# Cdyl – Chromodomain Y-like in Rattus norvegicus [A0A8I6G3K3]

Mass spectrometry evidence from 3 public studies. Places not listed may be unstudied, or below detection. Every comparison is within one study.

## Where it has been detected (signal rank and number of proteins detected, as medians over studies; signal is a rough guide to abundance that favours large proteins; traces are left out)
- spermatocytes  #2000 of 4300 (1 study)
- spermatids  #2300 of 4200 (1 study)
- primitive heart tube  #4500 of 7100 (1 study)
- INS-1E cells  #6100 of 10000 (1 study)

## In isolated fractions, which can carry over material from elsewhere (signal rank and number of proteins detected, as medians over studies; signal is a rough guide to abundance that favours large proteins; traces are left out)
- INS-1E cells, nucleus  #2700 of 9300 (1 study)

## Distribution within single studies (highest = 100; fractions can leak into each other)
- fractions of INS-1E cells: nucleus 100, membranes 37, cytoplasm 20, whole 19

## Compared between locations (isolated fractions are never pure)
- membrane fraction vs total lysate — Rattus norvegicus INS-1E cells — 1.6x higher (n=3)
- nucleus vs total lysate — Rattus norvegicus INS-1E cells — 5.1x higher (n=3)